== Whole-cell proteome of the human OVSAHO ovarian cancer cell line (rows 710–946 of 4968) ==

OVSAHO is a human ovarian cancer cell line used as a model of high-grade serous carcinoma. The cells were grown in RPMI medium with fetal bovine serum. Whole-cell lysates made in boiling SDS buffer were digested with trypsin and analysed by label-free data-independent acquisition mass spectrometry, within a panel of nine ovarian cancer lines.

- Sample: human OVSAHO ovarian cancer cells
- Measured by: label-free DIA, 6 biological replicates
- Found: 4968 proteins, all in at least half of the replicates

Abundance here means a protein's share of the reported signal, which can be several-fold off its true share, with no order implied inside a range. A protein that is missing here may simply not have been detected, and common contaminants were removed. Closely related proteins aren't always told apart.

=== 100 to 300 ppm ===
- ABCF1, ATP-binding cassette sub-family F member 1 [Q8NE71]
- ABHD14B, Putative protein-lysine deacylase ABHD14B [Q96IU4]
- ACADVL, Very long-chain specific acyl-CoA dehydrogenase, mitochondrial [P49748]
- ACTR1B/ACTR1A, Beta-centractin [P42025]
- ACTR3, Actin-related protein 3 [P61158]
- ADRM1, Proteasomal ubiquitin receptor ADRM1 [Q16186]
- ADSL, Adenylosuccinate lyase [P30566]
- AGK, Acylglycerol kinase, mitochondrial [Q53H12]
- AHCYL1/AHCYL2, S-adenosylhomocysteine hydrolase-like protein 1 [O43865]
- AIMP1, Aminoacyl tRNA synthase complex-interacting multifunctional protein 1 [Q12904]
- AIMP2, Aminoacyl tRNA synthase complex-interacting multifunctional protein 2 [Q13155]
- AK4, Adenylate kinase 4, mitochondrial [P27144]
- ALYREF, THO complex subunit 4 [Q86V81]
- APRT, Adenine phosphoribosyltransferase [P07741]
- ARL2, ADP-ribosylation factor-like protein 2 [P36404]
- ARPC2, Actin-related protein 2/3 complex subunit 2 [O15144]
- ATAD1, Outer mitochondrial transmembrane helix translocase [Q8NBU5]
- ATAD3B/ATAD3A, ATPase family AAA domain-containing protein 3B [Q5T9A4]
- ATP1B1, Sodium/potassium-transporting ATPase subunit beta-1 [P05026]
- ATP1B3, Sodium/potassium-transporting ATPase subunit beta-3 [P54709]
- ATP2A2, Sarcoplasmic/endoplasmic reticulum calcium ATPase 2 [P16615]
- BUB3, Mitotic checkpoint protein BUB3 [O43684]
- CALD1, Caldesmon [Q05682]
- CAPZA1, F-actin-capping protein subunit alpha-1 [P52907]
- CARM1, Histone-arginine methyltransferase CARM1 [Q86X55]
- CARS2, Probable cysteine--tRNA ligase, mitochondrial [Q9HA77]
- CAVIN1, Caveolae-associated protein 1 [Q6NZI2]
- CBR1, Carbonyl reductase [NADPH] 1 [P16152]
- CDC5L, Cell division cycle 5-like protein [Q99459]
- CDKN2A, Cyclin-dependent kinase inhibitor 2A [P42771]
- CFL2, Cofilin-2 [Q9Y281]
- CHERP, Calcium homeostasis endoplasmic reticulum protein [Q8IWX8]
- CKAP4, Cytoskeleton-associated protein 4 [Q07065]
- CLIC4, Chloride intracellular channel protein 4 [Q9Y696]
- CLTA, Clathrin light chain A [P09496]
- CNDP2, Cytosolic non-specific dipeptidase [Q96KP4]
- COLGALT1, Procollagen galactosyltransferase 1 [Q8NBJ5]
- COPZ1, Coatomer subunit zeta-1 [P61923]
- CORO1B, Coronin-1B [Q9BR76]
- CPT1A, Carnitine O-palmitoyltransferase 1, liver isoform [P50416]
- CSDE1, Cold shock domain-containing protein E1 [O75534]
- CTNNA1, Catenin alpha-1 [P35221]
- DARS2, Aspartate--tRNA ligase, mitochondrial [Q6PI48]
- DDAH1, N(G),N(G)-dimethylarginine dimethylaminohydrolase 1 [O94760]
- DDX1, ATP-dependent RNA helicase DDX1 [Q92499]
- DDX3X, ATP-dependent RNA helicase DDX3X [O00571]
- DDX46, Probable ATP-dependent RNA helicase DDX46 [Q7L014]
- DHCR7, 7-dehydrocholesterol reductase [Q9UBM7]
- DHFR, Dihydrofolate reductase [P00374]
- DHX15, ATP-dependent RNA helicase DHX15 [O43143]
- DLAT, Dihydrolipoyllysine-residue acetyltransferase component of pyruvate dehydrogenase complex, mitochondrial [P10515]
- DNAJA1, DnaJ homolog subfamily A member 1 [P31689]
- DNAJC2, DnaJ homolog subfamily C member 2 [Q99543]
- DNAJC3, DnaJ homolog subfamily C member 3 [Q13217]
- DPM1, Dolichol-phosphate mannosyltransferase subunit 1 [O60762]
- DSTN, Destrin [P60981]
- DYNC1H1, Cytoplasmic dynein 1 heavy chain 1 [Q14204]
- DYNLRB1, Dynein light chain roadblock-type 1 [Q9NP97]
- EDF1, Endothelial differentiation-related factor 1 [O60869]
- EIF2S1, Eukaryotic translation initiation factor 2 subunit 1 [P05198]
- EIF2S2, Eukaryotic translation initiation factor 2 subunit 2 [P20042]
- EIF3B, Eukaryotic translation initiation factor 3 subunit B [P55884]
- EIF3D, Eukaryotic translation initiation factor 3 subunit D [O15371]
- EIF3E, Eukaryotic translation initiation factor 3 subunit E [P60228]
- EIF3H, Eukaryotic translation initiation factor 3 subunit H [O15372]
- EIF3I, Eukaryotic translation initiation factor 3 subunit I [Q13347]
- EIF3M, Eukaryotic translation initiation factor 3 subunit M [Q7L2H7]
- EIF5B, Eukaryotic translation initiation factor 5B [O60841]
- ELOB, Elongin-B [Q15370]
- EMD, Emerin [P50402]
- ERP44, Endoplasmic reticulum resident protein 44 [Q9BS26]
- ESD, S-formylglutathione hydrolase [P10768]
- ETFA, Electron transfer flavoprotein subunit alpha, mitochondrial [P13804]
- FDPS, Farnesyl pyrophosphate synthase [P14324]
- FTSJ3, pre-rRNA 2'-O-ribose RNA methyltransferase FTSJ3 [Q8IY81]
- GALK1, Galactokinase [P51570]
- GART, Trifunctional purine biosynthetic protein adenosine-3 [P22102]
- GDI1, Rab GDP dissociation inhibitor alpha [P31150]
- GNA13, Guanine nucleotide-binding protein subunit alpha-13 [Q14344]
- GNG12, Guanine nucleotide-binding protein G(I)/G(S)/G(O) subunit gamma-12 [Q9UBI6]
- GNL3, Guanine nucleotide-binding protein-like 3 [Q9BVP2]
- GSDMD, Gasdermin-D [P57764]
- GTPBP4, GTP-binding protein 4 [Q9BZE4]
- GYG1, Glycogenin-1 [P46976]
- HINT2, Adenosine 5'-monophosphoramidase HINT2 [Q9BX68]
- HMGA1, High mobility group protein HMG-I/HMG-Y [P17096]
- HMGB1, High mobility group protein B1 [P09429]
- HNRNPA0, Heterogeneous nuclear ribonucleoprotein A0 [Q13151]
- HP1BP3, Heterochromatin protein 1-binding protein 3 [Q5SSJ5]
- IDE, Insulin-degrading enzyme [P14735]
- IDH1, Isocitrate dehydrogenase [NADP] cytoplasmic [O75874]
- IMMT, MICOS complex subunit MIC60 [Q16891]
- IMPDH2, Inosine-5'-monophosphate dehydrogenase 2 [P12268]
- ITGB1, Integrin beta-1 [P05556]
- ITPA, Inosine triphosphate pyrophosphatase [Q9BY32]
- KPNA2, Importin subunit alpha-1 [P52292]
- LAMB2, Laminin subunit beta-2 [P55268]
- LAMTOR1, Ragulator complex protein LAMTOR1 [Q6IAA8]
- LONP1, Lon protease homolog, mitochondrial [P36776]
- LSM2, U6 snRNA-associated Sm-like protein LSm2 [Q9Y333]
- MAGOH/MAGOHB, Protein mago nashi homolog [P61326]
- MAL2, Protein MAL2 [Q969L2]
- MATR3, Matrin-3 [P43243]
- MAVS, Mitochondrial antiviral-signaling protein [Q7Z434]
- MCM7, DNA replication licensing factor MCM7 [P33993]
- MCU, Calcium uniporter protein, mitochondrial [Q8NE86]
- MGST2, Microsomal glutathione S-transferase 2 [Q99735]
- MRPL19, Large ribosomal subunit protein bL19m [P49406]
- MRPL41, Large ribosomal subunit protein mL41 [Q8IXM3]
- MRPL45, Large ribosomal subunit protein mL45 [Q9BRJ2]
- MYH10, Myosin-10 [P35580]
- MYO1C, Unconventional myosin-Ic [O00159]
- NANS, N-acetylneuraminate-9-phosphate synthase [Q9NR45]
- NAP1L4, Nucleosome assembly protein 1-like 4 [Q99733]
- NASP, Nuclear autoantigenic sperm protein [P49321]
- NAT10, RNA cytidine acetyltransferase [Q9H0A0]
- NDRG3, Protein NDRG3 [Q9UGV2]
- NDUFS1, NADH-ubiquinone oxidoreductase 75 kDa subunit, mitochondrial [P28331]
- NDUFS7, NADH dehydrogenase [ubiquinone] iron-sulfur protein 7, mitochondrial [O75251]
- NDUFV1, NADH dehydrogenase [ubiquinone] flavoprotein 1, mitochondrial [P49821]
- NDUFV2, NADH dehydrogenase [ubiquinone] flavoprotein 2, mitochondrial [P19404]
- NEDD8, Ubiquitin-like protein NEDD8 [Q15843]
- NIPBL, Nipped-B-like protein [Q6KC79]
- NOP56, Nucleolar protein 56 [O00567]
- NOP58, Nucleolar protein 58 [Q9Y2X3]
- NOSIP, Nitric oxide synthase-interacting protein [Q9Y314]
- NPEPPS, Puromycin-sensitive aminopeptidase [P55786]
- NSD2, Histone-lysine N-methyltransferase NSD2 [O96028]
- NSDHL, Sterol-4-alpha-carboxylate 3-dehydrogenase, decarboxylating [Q15738]
- NSF, Vesicle-fusing ATPase [P46459]
- NUDT21, Cleavage and polyadenylation specificity factor subunit 5 [O43809]
- NUP107, Nuclear pore complex protein Nup107 [P57740]
- PDAP1, 28 kDa heat- and acid-stable phosphoprotein [Q13442]
- PDCL3, Phosducin-like protein 3 [Q9H2J4]
- PDXK, Pyridoxal kinase [O00764]
- PFKM, ATP-dependent 6-phosphofructokinase, muscle type [P08237]
- PGS1, CDP-diacylglycerol--glycerol-3-phosphate 3-phosphatidyltransferase, mitochondrial [Q32NB8]
- PIN1, Peptidyl-prolyl cis-trans isomerase NIMA-interacting 1 [Q13526]
- PLPP3, Phospholipid phosphatase 3 [O14495]
- PPP1R2, Protein phosphatase inhibitor 2 [P41236]
- PRKCI, Protein kinase C iota type [P41743]
- PRMT1, Protein arginine N-methyltransferase 1 [Q99873]
- PRPF6, Pre-mRNA-processing factor 6 [O94906]
- PRPF8, Pre-mRNA-processing-splicing factor 8 [Q6P2Q9]
- PSMB4, Proteasome subunit beta type-4 [P28070]
- PSMC3, 26S proteasome regulatory subunit 6A [P17980]
- PSMC6, 26S proteasome regulatory subunit 10B [P62333]
- PSMD13, 26S proteasome non-ATPase regulatory subunit 13 [Q9UNM6]
- PSMD14, 26S proteasome non-ATPase regulatory subunit 14 [O00487]
- PSMD4, 26S proteasome non-ATPase regulatory subunit 4 [P55036]
- PSMF1, Proteasome inhibitor PI31 subunit [Q92530]
- PTBP2, Polypyrimidine tract-binding protein 2 [Q9UKA9]
- PTPN1, Tyrosine-protein phosphatase non-receptor type 1 [P18031]
- QARS1, Glutamine--tRNA ligase [P47897]
- RAB13, Ras-related protein Rab-13 [P51153]
- RAB18, Ras-related protein Rab-18 [Q9NP72]
- RAB2A/RAB2B, Ras-related protein Rab-2A [P61019]
- RAB33B, Ras-related protein Rab-33B [Q9H082]
- RAC3/RAC1, Ras-related C3 botulinum toxin substrate 3 [P60763]
- RAD23B, UV excision repair protein RAD23 homolog B [P54727]
- RAE1, mRNA export factor RAE1 [P78406]
- RBM39, RNA-binding protein 39 [Q14498]
- RBMX, RNA-binding motif protein, X chromosome [P38159]
- REEP5, Receptor expression-enhancing protein 5 [Q00765]
- RNPEP, Aminopeptidase B [Q9H4A4]
- RPL35A, Large ribosomal subunit protein eL33 [P18077]
- RPN2, Dolichyl-diphosphooligosaccharide--protein glycosyltransferase subunit 2 [P04844]
- RPRD1B, Regulation of nuclear pre-mRNA domain-containing protein 1B [Q9NQG5]
- RPS10, Small ribosomal subunit protein eS10 [P46783]
- RRP12, RRP12-like protein [Q5JTH9]
- RTCB, RNA-splicing ligase RtcB homolog [Q9Y3I0]
- S100A1, Protein S100-A1 [P23297]
- SAMM50, Sorting and assembly machinery component 50 homolog [Q9Y512]
- SARS1, Serine--tRNA ligase, cytoplasmic [P49591]
- SBDS, Ribosome maturation protein SBDS [Q9Y3A5]
- SCP2, Sterol carrier protein 2 [P22307]
- SEC24C, Protein transport protein Sec24C [P53992]
- SEC61B, Protein transport protein Sec61 subunit beta [P60468]
- SEPTIN7, Septin-7 [Q16181]
- SF3B3, Splicing factor 3B subunit 3 [Q15393]
- SFXN1, Sideroflexin-1 [Q9H9B4]
- SH3BGRL, Adapter SH3BGRL [O75368]
- SH3BGRL3, SH3 domain-binding glutamic acid-rich-like protein 3 [Q9H299]
- SLC25A24, Mitochondrial adenyl nucleotide antiporter SLC25A24 [Q6NUK1]
- SLC25A4, ADP/ATP translocase 1 [P12235]
- SLC25A6, ADP/ATP translocase 3 [P12236]
- SLC2A1, Solute carrier family 2, facilitated glucose transporter member 1 [P11166]
- SLC3A2, Amino acid transporter heavy chain SLC3A2 [P08195]
- SMC1A, Structural maintenance of chromosomes protein 1A [Q14683]
- SNRNP200, U5 small nuclear ribonucleoprotein 200 kDa helicase [O75643]
- SNRPE, Small nuclear ribonucleoprotein E [P62304]
- SNRPF, Small nuclear ribonucleoprotein F [P62306]
- SNX2, Sorting nexin-2 [O60749]
- SPON1, Spondin-1 [Q9HCB6]
- SRRM2, Serine/arginine repetitive matrix protein 2 [Q9UQ35]
- SRSF11, Serine/arginine-rich splicing factor 11 [Q05519]
- SRSF9, Serine/arginine-rich splicing factor 9 [Q13242]
- STT3A, Dolichyl-diphosphooligosaccharide--protein glycosyltransferase subunit STT3A [P46977]
- SUCLG1, Succinate--CoA ligase [ADP/GDP-forming] subunit alpha, mitochondrial [P53597]
- SUPT16H, FACT complex subunit SPT16 [Q9Y5B9]
- SUPT5H, Transcription elongation factor SPT5 [O00267]
- TAPBP, Tapasin [O15533]
- TECR, Very-long-chain enoyl-CoA reductase [Q9NZ01]
- THEM6, Protein THEM6 [Q8WUY1]
- THRAP3, Thyroid hormone receptor-associated protein 3 [Q9Y2W1]
- TIMM50, Mitochondrial import inner membrane translocase subunit TIM50 [Q3ZCQ8]
- TMED10, Transmembrane emp24 domain-containing protein 10 [P49755]
- TMED9, Transmembrane emp24 domain-containing protein 9 [Q9BVK6]
- TMEM106B, Transmembrane protein 106B [Q9NUM4]
- TMEM33, Transmembrane protein 33 [P57088]
- TNKS1BP1, 182 kDa tankyrase-1-binding protein [Q9C0C2]
- TNPO2/TNPO1, Transportin-2 [O14787]
- TOMM40, Mitochondrial import receptor subunit TOM40 homolog [O96008]
- TOP2A, DNA topoisomerase 2-alpha [P11388]
- TP53BP1, TP53-binding protein 1 [Q12888]
- TPP1, Tripeptidyl-peptidase 1 [O14773]
- TPP2, Tripeptidyl-peptidase 2 [P29144]
- TPR, Nucleoprotein TPR [P12270]
- TRMT112, Multifunctional methyltransferase subunit TRM112-like protein [Q9UI30]
- TSN, Translin [Q15631]
- TUBAL3/TUBA4A/TUBA1C/…, Tubulin alpha chain-like 3 [A6NHL2]
- UBA2, SUMO-activating enzyme subunit 2 [Q9UBT2]
- UBAP2L, Ubiquitin-associated protein 2-like [Q14157]
- UBLCP1, Ubiquitin-like domain-containing CTD phosphatase 1 [Q8WVY7]
- UCHL3, Ubiquitin carboxyl-terminal hydrolase isozyme L3 [P15374]
- UGGT1, UDP-glucose:glycoprotein glucosyltransferase 1 [Q9NYU2]
- UGP2, UTP--glucose-1-phosphate uridylyltransferase [Q16851]
- UQCC1, Ubiquinol-cytochrome c reductase complex assembly factor 1 [Q9NVA1]
- UQCRC1, Cytochrome b-c1 complex subunit 1, mitochondrial [P31930]
- USO1, General vesicular transport factor p115 [O60763]
- USP14, Ubiquitin carboxyl-terminal hydrolase 14 [P54578]
- USP39, Ubiquitin carboxyl-terminal hydrolase 39 [Q53GS9]
- VCAN, Versican core protein [P13611]
- WARS1, Tryptophan--tRNA ligase, cytoplasmic [P23381]
- XPO1, Exportin-1 [O14980]
- XRN2, 5'-3' exoribonuclease 2 [Q9H0D6]
- ZNF207, BUB3-interacting and GLEBS motif-containing protein ZNF207 [O43670]